## GEMIN5 Gem-associated protein 5 in Homo sapiens (entries 1 to 289 of 868)

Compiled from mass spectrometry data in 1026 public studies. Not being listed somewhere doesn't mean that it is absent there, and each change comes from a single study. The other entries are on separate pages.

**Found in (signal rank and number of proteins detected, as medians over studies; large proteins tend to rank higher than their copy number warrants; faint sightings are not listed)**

- GSC456 glioblastoma stem cells [#180 of 7000 (1 study)]
- D283 Med cells [#240 of 9600 (1 study)]
- cultured breast cell line [#220 of 6900 (1 study)]
- LM2 cells [#270 of 7400 (1 study)]
- SNU-C5 cells (Homo sapiens with Escherichia coli) [#310 of 9100 (1 study)]
- RC-K8 cells [#320 of 7800 (1 study)]
- A549 cells (Homo sapiens with Simian adenovirus Y25 with Severe acute respiratory syndrome coronavirus 2) [#300 of 6400 (1 study)]
- SNU-C5 cells [#330 of 8000 (1 study)]
- MEL202 R625G-DEG cells [#360 of 7900 (1 study)]
- MCF7 and T47D cells [#370 of 7400 (1 study)]
- LS180 cells [#480 of 11000 (1 study)]
- osteosarcoma cells [#400 of 7100 (1 study)]
- NALM-6 cells [#430 of 8100 (1 study)]
- UM-UC-3 cells [#310 of 4100 (2 studies, 160 to 460)]
- bladder cancer cell lines [#340 of 4900 (1 study)]
- HFFF2 cells (Homo sapiens with Human betaherpesvirus 5) [#410 of 6800 (1 study)]
- renal proximal tubular epithelial cells (Homo sapiens with BK polyomavirus) [#440 of 7500 (1 study)]
- SCC13 cells [#340 of 4400 (1 study)]
- 293T cells (Homo sapiens with Severe acute respiratory syndrome coronavirus 2) [#480 of 7600 (1 study)]
- cervical squamous cell carcinoma cells [#440 of 6300 (1 study)]
- renal proximal tubular epithelial cells [#480 of 7500 (1 study)]
- MDA-MB-231-LM2 cells [#430 of 5600 (1 study)]
- ovarian clear cell carcinoma cells [#460 of 6100 (1 study)]
- U1 cells (Homo sapiens with Human immunodeficiency virus 1) [#480 of 6400 (1 study)]
- NCI-H1568 cells [#520 of 7200 (1 study)]
- OE33 cells [#420 of 4600 (2 studies, 120 to 720)]
- Ewing sarcoma xenograft tumors (Homo sapiens with Mus musculus) [#470 of 5600 (1 study)]
- 1321N1 cells [#650 of 11000 (1 study)]
- cultured cancer cells [#580 of 8300 (1 study)]
- urothelial cells (Homo sapiens with BK polyomavirus) [#560 of 7500 (1 study)]
- giant cell tumor of bone cells [#550 of 7000 (1 study)]
- HEK293 Flp-In cells [#610 of 8400 (1 study)]
- VM-Cub-1 cells [#330 of 2400 (1 study)]
- urothelial cells [#590 of 7500 (1 study)]
- CHME3 cells [#430 of 3800 (1 study)]
- HCCLM3 cells [#540 of 5800 (1 study)]
- A549 cells (Homo sapiens with Human adenovirus C serotype 5) [#540 of 5600 (1 study)]
- TEX cells [#600 of 6800 (1 study)]
- LS1034 cells [#650 of 7900 (1 study)]
- A549-hACE2 cells (Homo sapiens with Severe acute respiratory syndrome coronavirus 2) [#610 of 6700 (1 study)]
- naive pluripotent stem cells [#480 of 4300 (1 study)]
- SK-N-BE(2) cells (Homo sapiens with Human alphaherpesvirus 3) [#560 of 5600 (1 study)]
- T2 cells [#520 of 4700 (1 study)]
- MRC-5 cells (Homo sapiens with Simian adenovirus Y25 with Severe acute respiratory syndrome coronavirus 2) [#580 of 5900 (1 study)]
- fibroblasts (Homo sapiens with human cytomegalovirus) [#610 of 6600 (1 study)]
- OCI-Ly1 cells [#680 of 7900 (1 study)]
- PLB-985 cells [#580 of 5900 (1 study)]
- fibroblasts (Homo sapiens with Murine respirovirus) [#660 of 7300 (1 study)]
- PSN1 cells [#730 of 8900 (1 study)]
- RT-112 cells [#400 of 2600 (2 studies, 200 to 590)]
- A549-hACE2 cells [#640 of 6700 (1 study)]
- JeKo-1 cells [#590 of 5500 (1 study)]
- embryoid bodies [#690 of 7200 (1 study)]
- GP2d cells [#640 of 6200 (1 study)]
- RKO cells [#590 of 5200 (9 studies, middle half 440 to 730)]
- QH cells [#490 of 3500 (1 study)]
- SNU-423 cells [#670 of 6600 (1 study)]
- A375R cells [#640 of 5600 (1 study)]
- HFFF-TERT fibroblasts (Homo sapiens with Human betaherpesvirus 5) [#720 of 7000 (2 studies, 680 to 760)]
- Huh7 cells (Homo sapiens with MERS coronavirus) [#710 of 6900 (1 study)]
- UT-7 cells [#660 of 5900 (1 study)]
- prostate tumor orthograft (Homo sapiens with Mus musculus) [#470 of 3000 (1 study)]
- CHP-212 cells [#380 of 1900 (1 study)]
- tumor pericytes [#660 of 5600 (1 study)]
- mammary epithelial and breast cancer cell lines [#580 of 4300 (1 study)]
- 1BR3-hTERT cells [#770 of 7400 (1 study)]
- JJN-3 cells [#830 of 8400 (1 study)]
- SCaBER cells [#670 of 5400 (1 study)]
- Flp-In 293 cells [#820 of 7700 (1 study)]
- TIG-3 cells [#770 of 6700 (1 study)]
- mesangial cells [#780 of 6800 (1 study)]
- HaCaT cells (Homo sapiens with Human alphaherpesvirus 1) [#730 of 5800 (1 study)]
- fibroblasts (Homo sapiens with Human betaherpesvirus 5) [#790 of 6900 (1 study)]
- GAMG cells [#810 of 7000 (2 studies, 660 to 960)]
- cancer cell lines [#820 of 6900 (2 studies, 430 to 1200)]
- MIA PaCa-2 cells [#700 of 5200 (12 studies, middle half 460 to 900)]
- MDA-MB-468 cells [#740 of 5600 (5 studies, 440 to 1500)]
- NCI-H929 cells [#920 of 8500 (1 study)]
- HL-60 cells [#680 of 4600 (6 studies, 220 to 1600)]
- Flp-In T-REx 293 cells [#910 of 8300 (1 study)]
- SIG-M5 cells [#780 of 5800 (1 study)]
- Ewing sarcoma cells [#880 of 7300 (1 study)]
- SUIT-2.028 cells [#430 of 1700 (1 study)]
- IMR-32 cells [#590 of 3200 (1 study)]
- A549 cells (Homo sapiens with Influenza B virus) [#770 of 5300 (1 study)]
- Patu-T cells [#570 of 2800 (1 study)]
- embryonic stem cells [#920 of 7200 (5 studies, 400 to 2500)]
- MOLT-4 cells [#810 of 5600 (2 studies, 700 to 930)]
- SUM159PT cells [#820 of 5600 (5 studies, 360 to 1800)]
- OKF6/TERT1 cells [#710 of 4100 (1 study)]
- ME-1 cells [#840 of 5800 (1 study)]
- HFFF2 cells [#910 of 6700 (1 study)]
- BT-549 cells [#860 of 5900 (4 studies, 330 to 1900)]
- LUHMES cells [#770 of 4700 (2 studies, 540 to 1000)]
- 293T cells [#830 of 5400 (2 studies, 470 to 1200)]
- SK-BR-3 cells [#850 of 5600 (3 studies, 580 to 2200)]
- HCT116 cells [#820 of 5100 (34 studies, middle half 600 to 1100)]
- Huh7 cells (Homo sapiens with SARS coronavirus) [#930 of 6500 (1 study)]
- iPSC-derived neural cells [#1100 of 8300 (1 study)]
- KBM-7 cells [#1000 of 7500 (1 study)]
- HAP1 cells [#990 of 7000 (12 studies, middle half 620 to 1700)]
- A673 cells [#910 of 5900 (2 studies, 310 to 1500)]
- A549 cells (Homo sapiens with Influenza A virus) [#1000 of 7100 (4 studies, 720 to 1400)]
- SW480 and SW620 cells [#730 of 3700 (1 study)]
- MCF10A cells [#900 of 5600 (9 studies, middle half 730 to 2000)]
- iPSC-derived neuronal cells [#1100 of 7600 (1 study)]
- NCM460 cells [#440 of 1300 (1 study)]
- U937 cells [#890 of 5400 (6 studies, 590 to 2200)]
- bone marrow mesenchymal stem cells [#910 of 5500 (2 studies, 720 to 1100)]
- colorectal cancer organoids [#970 of 6200 (3 studies, 930 to 2100)]
- Caco-2 cells (Homo sapiens with Severe acute respiratory syndrome coronavirus 2) [#870 of 5100 (4 studies, 660 to 2000)]
- SW1990 cells [#1000 of 7000 (1 study)]
- RS4;11 cells [#950 of 5800 (1 study)]
- differentiated neural progenitor cells [#960 of 5900 (1 study)]
- NB1 cells [#1100 of 8300 (2 studies, 260 to 2000)]
- THP-1 cells (Homo sapiens with Semliki Forest virus) [#880 of 4900 (1 study)]
- Hep3B2.1-7 cells [#1000 of 6600 (1 study)]
- SD-1 cells [#950 of 5700 (1 study)]
- B-ALL cells [#540 of 1800 (1 study)]
- Kasumi-1 cells [#850 of 4500 (3 studies, 780 to 1000)]
- EOL-1 cells [#980 of 5900 (1 study)]
- WPMY-1 cells [#710 of 3100 (1 study)]
- LM3 cells [#940 of 5300 (1 study)]
- HEL92.1.7 cells [#990 of 5800 (1 study)]
- glioma stem cells [#1100 of 7000 (3 studies, 470 to 1100)]
- SKM-1 cells [#1000 of 6000 (1 study)]
- Huh7 cells [#1100 of 7400 (9 studies, middle half 880 to 2300)]
- AsPC-1 cells [#960 of 5300 (2 studies, 900 to 1000)]
- BT-20 cells [#1200 of 8100 (1 study)]
- U2OS cells [#930 of 5000 (19 studies, middle half 620 to 1700)]
- pancreatic cancer cells [#1100 of 6300 (3 studies, 920 to 2100)]
- BLM cells [#1200 of 7700 (1 study)]
- A1847 cells [#890 of 4400 (1 study)]
- T-REx-293 cells [#1100 of 7100 (2 studies, 1000 to 1300)]
- HFFF-TERT fibroblasts (Homo sapiens with Vaccinia virus) [#1100 of 6900 (2 studies, 910 to 1300)]
- OECM-1 cells [#1100 of 6700 (1 study)]
- HaCaT cells [#1100 of 7100 (4 studies, 730 to 2700)]
- HBEC3-KT cells [#920 of 4600 (1 study)]
- MEG-01 cells [#1200 of 7300 (2 studies, 1000 to 1300)]
- SKOV3-IP1 cells [#1100 of 6300 (1 study)]
- K562 cells [#1100 of 6000 (22 studies, middle half 520 to 1500)]
- kidney tubular epithelial cells [#1300 of 9200 (1 study)]
- A549-ACE2 cells (Homo sapiens with Severe acute respiratory syndrome coronavirus 2) [#1000 of 5700 (3 studies, 390 to 2000)]
- THP-1 macrophages (Homo sapiens with Vaccinia virus) [#1200 of 7200 (1 study)]
- A549-ACE2 cells [#1000 of 5700 (3 studies, 470 to 1900)]
- HFFF-TERT fibroblasts [#1100 of 6900 (2 studies, 910 to 1400)]
- Panc 10.05 cells [#1000 of 5500 (1 study)]
- SEM cells [#1300 of 8100 (1 study)]
- Caco-2 cells [#1000 of 5200 (5 studies, 710 to 1700)]
- hESC-derived organoids [#1200 of 7200 (1 study)]
- OCI-AML2 cells [#1000 of 5200 (2 studies, 930 to 1100)]
- induced pluripotent stem cells [#1200 of 7000 (20 studies, middle half 780 to 1500)]
- pericytes [#1100 of 6500 (1 study)]
- mesenchymal stem cells [#1200 of 6900 (2 studies, 570 to 1800)]
- frontal lobe [#770 of 3000 (1 study)]
- lymphoblastoid cells [#850 of 3600 (2 studies, 460 to 1300)]
- MM6 cells [#1100 of 5900 (1 study)]
- lymphoma cell lines [#1400 of 9100 (1 study)]
- pericytes (Homo sapiens with Human immunodeficiency virus 1 with Severe acute respiratory syndrome coronavirus 2) [#1200 of 6500 (1 study)]
- OCI-AML3 cells [#960 of 4300 (3 studies, 800 to 1500)]
- HPAC cells [#1100 of 6100 (1 study)]
- KG-1 cells [#1100 of 6000 (1 study)]
- HUVEC-CS cells [#1100 of 5900 (1 study)]
- SW480 cells [#1200 of 6700 (8 studies, middle half 670 to 1700)]
- T-ALL cells [#1000 of 4800 (2 studies, 950 to 1100)]
- OCI-AML5 cells [#1100 of 5900 (1 study)]
- HEK293T cells (Homo sapiens with Severe acute respiratory syndrome coronavirus 2) [#1100 of 5200 (1 study)]
- HPNE cells [#1000 of 4900 (1 study)]
- K029A cells [#1200 of 6600 (1 study)]
- UPMD2 cells [#850 of 3200 (1 study)]
- PNT1A cells [#1100 of 5300 (1 study)]
- HepAD38 cells [#1000 of 4400 (1 study)]
- low-grade serous ovarian cancer cells [#890 of 3400 (1 study)]
- N/TERT keratinocytes [#1000 of 4700 (1 study)]
- SiHa cells (Homo sapiens with Human papillomavirus type 16) [#960 of 3900 (1 study)]
- Hs 578T cells [#1100 of 5600 (2 studies, 1100 to 1200)]
- iPSC-derived cardiac cells [#1300 of 6800 (1 study)]
- OV81.2 cells [#1300 of 7200 (1 study)]
- T24 cells [#1000 of 4400 (4 studies, 250 to 2400)]
- liver sinusoidal endothelial cells [#1300 of 6800 (1 study)]
- A375 cells [#1200 of 5900 (14 studies, middle half 670 to 1400)]
- stem cell-derived cerebral organoids [#1200 of 5600 (1 study)]
- A431 cells [#1400 of 8000 (2 studies, 1300 to 1500)]
- retinal pigment epithelium [#1300 of 7100 (1 study)]
- LP-1 cells [#1400 of 8100 (1 study)]
- A549 cells [#1200 of 6400 (25 studies, middle half 780 to 1900)]
- ML-2 cells [#1200 of 5800 (1 study)]
- iPSC-derived myoblasts [#1200 of 5700 (1 study)]
- H4 neuroglioma cells [#920 of 3500 (1 study)]
- gastric cancer cell lines [#1400 of 7500 (1 study)]
- SK-N-BE(2) cells [#1300 of 6600 (2 studies, 630 to 1900)]
- osteoblasts [#1300 of 7100 (1 study)]
- HD-MB03 cells [#1000 of 4300 (2 studies, 860 to 1200)]
- COR-L24 cells [#1500 of 8500 (1 study)]
- Ramos cells [#1200 of 5500 (4 studies, 840 to 1700)]
- NB4 cells [#1200 of 6000 (1 study)]
- SW1463 cells [#1500 of 8600 (1 study)]
- ARPE-19 cells [#1500 of 8300 (1 study)]
- DLD-1 cells [#1000 of 3800 (9 studies, middle half 960 to 1900)]
- SK-MEL-147 cells [#1500 of 8000 (1 study)]
- SW620 cells [#1300 of 6700 (4 studies, 1000 to 2400)]
- epidermis of skin equivalent [#990 of 3700 (1 study)]
- C-28/I2 cells [#1000 of 3800 (1 study)]
- BE(2)-C cells [#1200 of 5400 (2 studies, 830 to 1600)]
- WM239A cells [#1400 of 7200 (1 study)]
- HEK293T cells [#1200 of 5300 (45 studies, middle half 930 to 1600)]
- pluripotent stem cells [#1200 of 5600 (1 study)]
- H9 embryonic stem cells [#1100 of 4600 (1 study)]
- imBMEP-A cells [#990 of 3500 (1 study)]
- RPMI-8226 cells [#1300 of 6200 (2 studies, 910 to 1700)]
- pericytes (Homo sapiens with Severe acute respiratory syndrome coronavirus 2) [#1400 of 6500 (1 study)]
- iPSC-derived astrocytes [#1400 of 6900 (2 studies, 500 to 2300)]
- PL-21 cells [#1300 of 5700 (1 study)]
- hTERT RPE-1 cells [#1400 of 7100 (3 studies, 430 to 1500)]
- A-498 cells [#1200 of 5300 (2 studies, 1000 to 1400)]
- ChiPS4 cells [#1100 of 3900 (1 study)]
- HEK293 cells [#1300 of 5900 (48 studies, middle half 880 to 1800)]
- midbrain organoids [#1400 of 6300 (1 study)]
- PEER cells [#990 of 3400 (1 study)]
- 2-cell embryo [#1300 of 6100 (1 study)]
- MCF7-TR cells [#970 of 3100 (1 study)]
- SET-2 cells [#1400 of 5900 (1 study)]
- MCF-7 cells [#1200 of 4700 (29 studies, middle half 840 to 1600)]
- CD34+ hematopoietic stem/progenitor cells [#1500 of 7000 (1 study)]
- iPSC-derived cortical neurons [#1300 of 5500 (2 studies, 1100 to 1500)]
- neuroblastoma cells [#920 of 2700 (2 studies, 850 to 990)]
- 143B cells [#1200 of 4500 (1 study)]
- Merkel cell carcinoma xenograft tumor (Homo sapiens with Mus musculus) [#1800 of 11000 (1 study)]
- Mono-Mac-6 cells [#1400 of 6000 (1 study)]
- TT cells [#1600 of 8100 (1 study)]
- PC-3 cells [#1400 of 6400 (9 studies, middle half 1300 to 2000)]
- synovial membrane [#1500 of 7000 (1 study)]
- dermal microvascular endothelial cells [#1500 of 6700 (2 studies, 1100 to 1900)]
- SW1710 cells [#920 of 2500 (1 study)]
- foreskin fibroblasts [#1300 of 4900 (2 studies, 1000 to 1500)]
- epithelial cells [#980 of 2900 (1 study)]
- iPSC-derived astrocytes (Homo sapiens with JC polyomavirus) [#1600 of 7600 (1 study)]
- triple-negative breast cancer cells [#880 of 2300 (1 study)]
- trophoblast stem cells [#1300 of 5200 (2 studies, 900 to 1800)]
- C1R cells [#880 of 2200 (1 study)]
- Calu-3 cells (Homo sapiens with Severe acute respiratory syndrome coronavirus 2) [#1600 of 7400 (4 studies, 660 to 2500)]
- MDA-MB-231 cells [#1300 of 4700 (33 studies, middle half 760 to 1600)]
- NCI-H1975 cells [#1400 of 5500 (2 studies, 1200 to 1500)]
- UPMM3 cells [#1100 of 3200 (1 study)]
- urothelial tumoroids [#1200 of 3800 (1 study)]
- CCRF-CEM cells [#1100 of 3600 (1 study)]
- urothelial tumor cells [#1200 of 3700 (1 study)]
- NT2-D1 cells [#1300 of 4800 (1 study)]
- trophectoderm-like cells [#1800 of 8600 (1 study)]
- HPAF-II cells [#1100 of 3400 (2 studies, 960 to 1300)]
- U251 cells [#1400 of 5400 (3 studies, 1100 to 1800)]
- colon organoids [#1400 of 5400 (2 studies, 670 to 2200)]
- MRC-5 cells [#1300 of 4700 (2 studies, 1200 to 1500)]
- P12-ICHIKAWA cells [#1100 of 3300 (1 study)]
- H460 cells [#1400 of 4800 (2 studies, 1200 to 1500)]
- iPSC-derived retinal pigment epithelium [#1700 of 7600 (1 study)]
- lentoid bodies [#1800 of 8700 (1 study)]
- JSQ-3 cells [#1100 of 3300 (1 study)]
- MOLT-16 cells [#1100 of 3400 (1 study)]
- SK-MEL-28 cells [#1700 of 7000 (2 studies, 1100 to 2200)]
- KG-1a cells [#1500 of 6000 (1 study)]
- 2102Ep cells [#1100 of 3200 (1 study)]
- ERα-CALUX cells [#1400 of 4700 (1 study)]
- BJ-5ta cells [#1600 of 6400 (1 study)]
- A431/CCKBR cells [#1200 of 3500 (1 study)]
- OVCAR-8 cells [#1600 of 6000 (3 studies, 540 to 1800)]
- BT12 cells [#980 of 2400 (1 study)]
- Huh1 cells [#1600 of 5900 (2 studies, 560 to 2600)]
- glioblastoma stem cells [#1200 of 3400 (1 study)]
- HMy2.C1R cells [#1800 of 7700 (1 study)]
- brain microvascular endothelial cells [#1400 of 4900 (5 studies, 1100 to 3200)]
- HFFF-TERT fibroblasts (Homo sapiens with human cytomegalovirus) [#1600 of 5800 (1 study)]
- A2780 cells [#1800 of 7300 (3 studies, 1700 to 1800)]
- Caki-1 cells [#1200 of 3400 (1 study)]
- NCI-H660 cells [#2000 of 9500 (1 study)]
- HFF-1 cells (Homo sapiens with Human betaherpesvirus 5) [#1500 of 5100 (1 study)]
- Huh7 cells (Homo sapiens with Severe acute respiratory syndrome coronavirus 2) [#1600 of 5900 (2 studies, 570 to 2600)]
- pleura [#1500 of 5500 (1 study)]
- SU-DIPGXIII cells [#1100 of 2600 (1 study)]
- induced neurons [#1600 of 5900 (5 studies, 1100 to 2300)]
- DKFZ-BT40 cells [#1600 of 5600 (1 study)]
- JHOC-5 cells [#1700 of 6900 (2 studies, 1200 to 2200)]
- HT-29 cells [#1800 of 7500 (5 studies, 630 to 2600)]
- H1299 cells [#1800 of 7300 (3 studies, 1400 to 2000)]
- H1792 cells [#1100 of 2900 (1 study)]
- MFM223 and MDA-MB-231 cells [#1800 of 6900 (1 study)]
- SW48 cells [#1200 of 3400 (1 study)]
- 451Lu cells [#1300 of 4000 (1 study)]
- RD cells [#1900 of 7700 (2 studies, 1600 to 2200)]